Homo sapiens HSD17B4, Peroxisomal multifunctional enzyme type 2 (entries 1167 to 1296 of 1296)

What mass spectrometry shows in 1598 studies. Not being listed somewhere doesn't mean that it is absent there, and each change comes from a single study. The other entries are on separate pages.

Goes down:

- day 7 vs day 0 of differentiation — human imBMEP-A immortalized bone marrow erythroid progenitor cells — 1.6x (n=8)
- Ngn2-induced neurons (18 days) vs hiPSCs — human hiPSC-derived Ngn2-induced neurons vs human hiPSCs — 2.3x (n=2)
- differentiation time point 10 vs time point 1 — human iPSC-derived NGN2-induced glutamatergic neurons — 2.1x (n=2)
- day 2 vs day 0 of neuronal differentiation — H9 human embryonic stem cells differentiating into induced neurons by NGN2 induction — 1.3x (n=2)
- day 4 vs day 0 of neuronal differentiation — H9 human embryonic stem cells differentiating into induced neurons by NGN2 induction — 2.5x (n=2)
- day 6 vs day 0 of neuronal differentiation — H9 human embryonic stem cells differentiating into induced neurons by NGN2 induction — 2.6x (n=2)
- day 8 vs day 0 of neuronal differentiation — H9 human embryonic stem cells differentiating into induced neurons by NGN2 induction — 2.6x (n=2); this study has 2 more such comparisons
- 9 days of differentiation vs undifferentiated iPSCs — human iPSC-derived NGN2-induced glial-free excitatory neurons (igNeurons) differentiated from iPSCs — 4.1x (n=3)
- day 40 neurons vs undifferentiated iPSCs — human iPSC-derived NGN2-induced glial-free excitatory neurons (igNeurons) differentiated from iPSCs — 2.3x (n=3)
- day 7 of neuronal induction vs undifferentiated iPSCs — human iPSC-derived cells carrying doxycycline-inducible NGN2, cultured feeder-free — 2.1x (n=3)
- day 14 of neuronal induction vs undifferentiated iPSCs — human iPSC-derived cells carrying doxycycline-inducible NGN2, cultured feeder-free — 1.9x (n=3)
- iPSC-derived endothelial cells (day 21) vs undifferentiated iPSCs — human iPSC-derived endothelial cells vs human induced pluripotent stem cells — 2.2x (n=3)
- day 17 of differentiation vs day 0 — human induced pluripotent stem cells differentiated into keratinocytes in culture — 1.8x (n=5)
- day 3 of neuronal differentiation vs undifferentiated iPSCs — human KOLF2.1J iPSCs differentiated into neurons in culture — 1.6x (n=5)
- day 7 of neuronal differentiation vs undifferentiated iPSCs — human KOLF2.1J iPSCs differentiated into neurons in culture — 1.8x (n=5)
- day 10 of neuronal differentiation vs undifferentiated iPSCs — human KOLF2.1J iPSCs differentiated into neurons in culture — 2.5x (n=5)
- day 14 of neuronal differentiation vs undifferentiated iPSCs — human KOLF2.1J iPSCs differentiated into neurons in culture — 2.9x (n=5); this study has 2 more such comparisons
- day 3 vs day 0 of doxycycline-induced NGN3 differentiation — human NGN3-inducible iPSC-derived neurons (NGN3m line) differentiated in culture — 1.5x (n=3)
- day 9 of differentiation vs day 0 iPSCs — human Ff-I01 iPSCs differentiated into hepatocyte-like cells in 2D culture — 2x (n=3)
- CTL019 CAR-T cells (3 days) vs no CAR-T cells, non-targeting control — human JeKo-1 mantle cell lymphoma cells with CRISPR activation — 1.6x (n=3)
- PMA vs untreated, in SNORD127-inactivated cells — human K562 cells with SNORD127 gene inactivated — 1.7x (n=3)
- lymphocyte-rich hepatocellular carcinoma vs adjacent normal tissue — formalin-fixed paraffin-embedded liver tissue from patients with hepatocellular carcinoma — 1.7x (n=13)
- idiopathic pulmonary fibrosis vs control — lung tissue biopsies from adult patients — 1.8x (n=11)
- lung adenocarcinoma vs matched adjacent normal lung — surgically resected lung tissue from lung adenocarcinoma patients — 2.2x (n=22)
- lung tumor vs normal tumor-adjacent tissue — lung tissue of non-small cell lung cancer patients — 2.4x (n=25)
- idiopathic pulmonary fibrosis vs non-ILD control — insoluble ECM fraction of human lung tissue — 11x (n=5)
- idiopathic pulmonary fibrosis vs non-ILD control — soluble protein fraction of human lung tissue — 3.1x (n=5)
- FGF2 (24 h) vs control — human MCF-7 breast cancer cells — 1.5x (n=3)
- MDA-MB-231 triple-negative breast cancer cells vs non-tumorigenic MCF-10A cells — human MDA-MB-231 breast cancer cells vs human MCF-10A breast epithelial cells — 1.8x (n=9)
- differentiation time point 10 vs time point 1 — human iPSC-derived patterned motor neurons — 2x (n=2)
- neural progenitor cells vs pluripotent stem cells — neural progenitor cells differentiated from human induced pluripotent stem cells vs human induced pluripotent stem cells — 2x (n=6)
- day 21 neural stem cells vs day 0 iPSCs — 3D neural stem cell spheroids derived from human SBAD2 iPSCs by neural induction vs human SBAD2 induced pluripotent stem cells — 1.7x (n=5)
- radioresistant OE33R vs parental radiosensitive OE33P — human OE33 oesophageal adenocarcinoma cells — 1.5x (n=4)
- pancreatoblastoma vs acinar cell carcinoma — formalin-fixed paraffin-embedded pancreas tissue from people — 2.2x (n=10)
- PC3 prostate cancer cells vs benign RWPE-1 cells, both in MEM — human PC3 prostate cancer cells vs human RWPE-1 benign prostate epithelial cells — 2.2x (n=3)
- differentiated vs undifferentiated, wild type — human SH-SY5Y neuroblastoma cells — 1.5x (n=3)
- periprosthetic joint infection vs non-infectious arthroplasty failure — sonicate fluid from arthroplasty components removed at revision surgery from people — 2.2x (n=24)
- 8 days vs 0 min of differentiation — human pluripotent stem cells differentiating into cerebral organoids — 1.4x (n=4)
- 32 °C vs 37 °C in non-silencing control cells — human U-2 OS osteosarcoma cells — 1.7x (n=4)
- osteoblastic vs osteolytic prostate cancer bone metastasis — decalcified lumbar vertebral cancellous bone from human cadavers — 1.4x (n=14)

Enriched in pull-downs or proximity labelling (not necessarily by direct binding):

- FLAG-Usp25 pull-down vs FLAG tag alone, mock infected — anti-FLAG pull-downs from human A549 cells — 4.2x (n=3)
- FLAG-Usp25 pull-down vs FLAG tag alone, both infected with influenza A H1N1pdm virus — anti-FLAG pull-downs from human A549 cells — 3.3x (n=3)
- calnexin-HA pull-down vs untagged-cell pull-down, mock-infected — anti-HA pull-downs of ER-enriched post-mitochondrial fractions from human A549 cells — 11x (n=6)
- 45S rRNA FISH+ labeling vs control — streptavidin pull-downs of biotinylated proteins from fixed human cultured cells — 2.2x (n=3)
- PHB2-BirA*-Flag pull-down vs BirA*-Flag alone — streptavidin pull-downs from human cultured cells expressing BirA*-Flag fusions — 5.1x (n=3)
- IQGAP3 promoter region 1 DNA pull-down vs control pull-down — biotinylated DNA pull-downs from nuclear extracts of human glioblastoma stem cells — 10x (n=2)
- IQGAP3 promoter region 2 DNA pull-down vs control pull-down — biotinylated DNA pull-downs from nuclear extracts of human glioblastoma stem cells — 8.7x (n=2)
- anti-Protrudin immunoprecipitation vs no-antibody control — immunoprecipitates from DSP-crosslinked human HCT116 cells — 4.9x (n=3)
- FLAG-ACAD11 pull-down vs empty vector control pull-down — anti-FLAG pull-downs from human HEK293 cells — 4.1x (n=5)
- COX4-FLAG pull-down vs untagged control — anti-FLAG pull-downs from human HEK293 cells — 2.1x (n=3)
- 10 µM P4:30 probe vs DMSO without probe — streptavidin pull-downs of probe-labeled proteins from HEK293 cell lysate — 3x (n=4, technical repeats)
- EGFP-MAST1 truncation mast27 pull-down vs EGFP alone — GFP-Trap pull-downs from human HEK293 cells overexpressing EGFP-tagged constructs — 12x (n=3)
- EGFP-MAST1 truncation mast116 pull-down vs EGFP alone — GFP-Trap pull-downs from human HEK293 cells overexpressing EGFP-tagged constructs — 13x (n=3)
- EGFP-MAST1 truncation mast168 pull-down vs EGFP alone — GFP-Trap pull-downs from human HEK293 cells overexpressing EGFP-tagged constructs — 11x (n=3)
- HA-CCDC127 pull-down vs mock, both in FAM136A knockout cells — anti-HA immunoprecipitates from human HEK293 Flp-In T-REx FAM136A knockout cells grown on glucose — quantified only in HA-CCDC127 (n=4)
- phosphatidic acid beads vs control beads — bead pull-downs from lysates of human HEK293A cells — quantified only in PA beads (n=2)
- H1.2 pull-down vs beads only — Strep-tag pull-downs from human HEK293T cell lysate with recombinant H1.2 bait vs Strep-tag pull-downs from human HEK293T cell lysate with no bait protein — 150x (n=3)
- StrepII-GIGYF2 pull-down with RNase A vs mock transfection beads — StrepII pull-downs from human HEK293T cells — 5.7x (n=3)
- AIFM1-HA pull-down vs mock — anti-HA pull-downs from human HEK293T AIFM1 knockout cells — 4.7x (n=4)
- MCP-HSF1-BEL1 pull-down vs unfused MCP pull-down — anti-FLAG pull-downs from human HEK293T cells expressing dCas9 and a CXCR4-targeting gRNA — 2.1x (n=4)
- MCP-BEL1-VP16x2 pull-down vs unfused MCP pull-down — anti-FLAG pull-downs from human HEK293T cells expressing dCas9 and a CXCR4-targeting gRNA — 2.2x (n=4)
- MCP-VP16x2-BEL1 pull-down vs unfused MCP pull-down — anti-FLAG pull-downs from human HEK293T cells expressing dCas9 and a CXCR4-targeting gRNA — 2.3x (n=4)
- anti-TOPBP1 pull-down vs control IgG pull-down — anti-TOPBP1 or control IgG pull-downs from human HEK293TN cells — 4x (n=9)
- probe BG135 pull-down vs control beads — streptavidin bead pull-downs from lysate of human INA-6 myeloma cells — 3.2x (n=3)
- anti-TBX5 pull-down vs control — anti-TBX5 pull-downs from nuclear extracts of human iPSC-derived cardiac progenitors — quantified only in TBX5 (n=3)
- GFP-USP7 pull-down vs GFP alone — anti-GFP pull-downs from human K562 cells — 3.3x (n=3)
- AS25 monobody pull-down vs HA4 Y87A control monobody pull-down — streptavidin pull-downs with biotinylated monobodies from human K562 cell lysate — 4.7x (n=3)
- probe-labelled vs no-probe control, in normal tumor-adjacent tissue — normal tumor-adjacent lung tissue of non-small cell lung cancer patients — 2.4x (n=10)
- TRIM24 pull-down vs IgG — RIME pull-downs from human MCF-7 cells — 5.6x (n=4)
- surface-biotinylated capture vs control capture, hypoxia — streptavidin pull-downs from patient-derived glioblastoma culture U3017MG — 5.8x (n=3)
- surface biotinylation pull-down vs non-biotinylated control — KMT2A-rearranged B-cell precursor acute lymphoblastic leukemia patient-derived xenograft cells isolated from spleens of NSG mice — quantified only in Biotinylated (n=11)
- OB-b3 probe (1 µM) vs null probe (20 µM) — biotin-azide Neutravidin pull-downs of photo-crosslinked probe-labelled proteins from human SJSA-1 cells — 4.3x (n=4)
- PP-2 probe (5 µM) vs null probe (20 µM) — biotin-azide Neutravidin pull-downs of photo-crosslinked probe-labelled proteins from human SJSA-1 cells — 2.5x (n=4)
- OB-b3 probe vs parent compound OB-b alone — streptavidin-type (NeutrAvidin) enrichment of probe-labelled proteins from human SJSA-1 cells — 4.4x (n=4)
- biotin-labelled surface pull-down vs no-biotin control — surface-biotinylated proteins from human U-87 MG glioblastoma cells — quantified only in U87 biotin (n=3)

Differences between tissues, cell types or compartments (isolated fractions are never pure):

- embryonal carcinoma cells vs foreskin fibroblasts — Homo sapiens — 1.8x lower (n=3)
- late vs early endosomes, infected without amphotericin B — Homo sapiens A549 cells — 1.8x lower (n=3)
- density fraction 4 (endo-lysosomal-enriched EVs) vs fraction 1 (plasma membrane-enriched EVs) — extracellular vesicles isolated by density gradient from postmortem brain tissue of individuals with Alzheimer's disease — 1.8x higher (n=8)
- density fraction 7 (mitochondria-enriched EVs) vs fraction 4 (endo-lysosomal-enriched EVs) — extracellular vesicles isolated by density gradient from postmortem brain tissue of individuals with Alzheimer's disease — 3.7x higher (n=8)
- density fraction 8 vs fraction 1 — extracellular vesicles isolated by density gradient from postmortem brain tissue of individuals with Alzheimer's disease — 8.3x higher (n=5)
- immune-enriched vs tumor-enriched cellular neighborhood — archival FFPE triple-negative breast cancer tissue, laser-microdissected cellular neighborhoods — 1.6x higher (n=4)
- membrane/organelle fraction vs cytosol, resting cells — Homo sapiens CD4+ T cells — 4.3x higher (n=3)
- isolated cerebral vessels vs bulk cortical tissue — cortical brain tissue of healthy adult humans — 1.9x higher (n=4)
- nucleus vs cytoplasm in mock-infected cells — Homo sapiens cultured cells — 4.3x lower (n=4)
- epithelium overlying fibroblastic foci vs IPF alveoli — laser-capture microdissected formalin-fixed lung tissue from humans — 2.1x lower (n=11)
- fibroblasts vs embryonic stem cells — Homo sapiens — 1.6x lower (n=3)
- fibroblastic focus vs adjacent alveoli — Homo sapiens — 5.9x lower (n=6)
- fibroblastic foci vs IPF alveoli — laser-capture microdissected formalin-fixed lung tissue from humans — 6.6x lower (n=12)
- fibroblasts vs iPSCs — Homo sapiens — 1.4x lower (n=3)
- foreskin fibroblasts vs H9 embryonic stem cells — Homo sapiens — 1.3x lower (n=3)
- foreskin fibroblasts vs HS980 embryonic stem cells — Homo sapiens — 1.7x lower (n=3)
- nuclear vs cytoplasmic fraction, mock-infected — Homo sapiens foreskin fibroblasts — 4.2x lower (n=3)
- tumor cell regions vs cancer-associated fibroblast regions — Homo sapiens — 3.9x higher (n=3)
- plasma membrane vs whole cell lysate — Homo sapiens HEK293 cells — 5.5x higher (n=3)
- nuclear fraction vs cytoplasmic fraction — Homo sapiens HEK293F cells — 3.1x lower (n=4)
- microsomes vs cell lysate — human HEK293T cells expressing cleavable epitope-tagged REEP5 — 2.6x higher (n=3)
- microsomes vs cell lysate — human HEK293T cells expressing cleavable epitope-tagged SEC61b — 2.2x higher (n=3)
- hepatic stellate cells vs hepatocytes — Homo sapiens — 11x lower (n=3)
- HepG2 cells vs PH5CH hepatocytes — Homo sapiens — 2.3x higher (n=3)
- HLE cells vs PH5CH hepatocytes — Homo sapiens — 1.9x higher (n=3)
- Huh-7 Lunet hepatoma cells vs HEK293 cells — Homo sapiens — 2.7x higher (n=4)
- HUVECs vs iPSCs — Homo sapiens — 2.6x lower (n=3)
- hiPS cells vs HEK293 cells, both carrying inducible KRAB-dCas9 — Homo sapiens — 3.1x higher (n=3)
- KURAMOCHI vs OVSAHO cells — Homo sapiens — 2.7x lower (n=6)
- KURAMOCHI vs NIHOVCAR3 cells — Homo sapiens — 1.5x lower (n=6)
- KURAMOCHI vs CAOV3 cells — Homo sapiens — 2.1x lower (n=6)
- CD44-negative GLAST-negative oligodendrocyte-like cells vs CD44-positive GLAST-positive astrocyte-like cells — sorted cells of the IDH1-mutant astrocytoma-derived line LGG275 after growth factor withdrawal — 2x lower (n=3)
- liver sinusoidal endothelial cells vs hepatocytes — Homo sapiens — 23x lower (n=3)
- blood vessels vs alveoli — laser-microdissected formalin-fixed paraffin-embedded lung sections from people with idiopathic pulmonary fibrosis — 6.3x lower (n=3)
- MCF-7 vs HEK293 cells — Homo sapiens — 2.1x higher (n=3)
- MoVes vs small EVs — extracellular vesicles from human MDA-MB-231 breast cancer cells — 39x higher (n=3)
- monocytes vs CD8+ T cells — Homo sapiens — 5x higher (n=4)
- hSYN1::dTomato+ neurons vs SOX2::EGFP+ progenitors at day 40 — Homo sapiens — 1.4x lower (n=3)
- hSYN1::dTomato+ neurons vs SOX2::EGFP+ progenitors at day 60 — Homo sapiens — 1.3x lower (n=3)
- stroma vs tumor epithelium — Homo sapiens — 2.4x lower (n=15)
- RKO cells vs iPSCs — Homo sapiens — 1.4x lower (n=3)
- SCC-25 cells vs HSC-6 cells — Homo sapiens — 2x higher (n=3)
- extruded nanovesicles vs whole cell lysate — Homo sapiens trophectoderm stem cells — 2.3x higher (n=5)
- extracellular vesicles vs whole cell lysate — Homo sapiens trophectoderm stem cells — 6x lower (n=6)
- white matter vs cortex in control brain — laser-microdissected formalin-fixed post-mortem human brain tissue — 1.6x higher (n=3)

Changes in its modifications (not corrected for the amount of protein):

- S3 phosphorylation (P51659): hypoxia and glucose deprivation vs normoxia and glucose-replete — human 5637 bladder cancer cells — 1.7x higher (n=3)
- S318 phosphorylation (P51659): CT45 siRNA vs control siRNA, untreated — human 59M ovarian cancer cells — 2.3x lower (n=4)
- S318 phosphorylation (P51659): CT45 siRNA vs control siRNA, carboplatin — human 59M ovarian cancer cells — 2.1x lower (n=4)
- S318 phosphorylation (P51659): copanlisib plus subasumstat (24 h) vs vehicle control (24 h) — human pancreatic ductal adenocarcinoma cells — 1.6x higher (n=3)
- S617 phosphorylation (P51659): vvDD-IL2 vaccinia virus infection vs mock — human PANC-1 pancreatic carcinoma cells — 3.4x higher (n=4)
- T265 phosphorylation (P51659): 8 days vs 0 min of differentiation — human pluripotent stem cells differentiating into cerebral organoids — 1.4x lower (n=4)
- Y156 phosphotyrosine (P51659): CRP-XL (10 µg/ml, 5 min) vs resting — washed blood platelets from healthy adult volunteers — 1.4x lower (n=5)
- Y505 phosphotyrosine (P51659): CRP-XL (10 µg/ml, 5 min) vs resting — washed blood platelets from healthy adult volunteers — 1.5x lower (n=5)
- Y676 phosphotyrosine (P51659): CRP-XL (10 µg/ml, 5 min) vs resting — washed blood platelets from healthy adult volunteers — 1.4x lower (n=5)
- Y73 phosphotyrosine (P51659): CRP-XL (10 µg/ml, 5 min) vs resting — washed blood platelets from healthy adult volunteers — 1.7x lower (n=5)